**eif4g3a Eukaryotic translation initiation factor 4 gamma, 3a in Danio rerio**

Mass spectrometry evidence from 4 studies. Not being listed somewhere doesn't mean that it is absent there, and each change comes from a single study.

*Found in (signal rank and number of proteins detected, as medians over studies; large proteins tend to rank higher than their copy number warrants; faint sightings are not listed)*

• sperm — rank 760 of 4700 (1 study)
• liver — rank 2900 of 5200 (1 study)
• PAC2 cells — rank 3300 of 6400 (1 study)
• embryo — rank 3700 of 7700 (1 study)